TG 16:0_18:1_23:0

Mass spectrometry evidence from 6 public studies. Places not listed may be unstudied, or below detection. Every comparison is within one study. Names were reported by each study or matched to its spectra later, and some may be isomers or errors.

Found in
- liver (Mus musculus)  2 studies
- skeletal muscle (Danio rerio)  1 study
- bone (Homo sapiens)  1 study
- superior frontal grey matter (Homo sapiens)  1 study
- superior parietal grey matter (Homo sapiens)  1 study
- superior parietal white matter (Homo sapiens)  1 study
- blood plasma (Mus musculus)  1 study
- liver tumor (Mus musculus)  1 study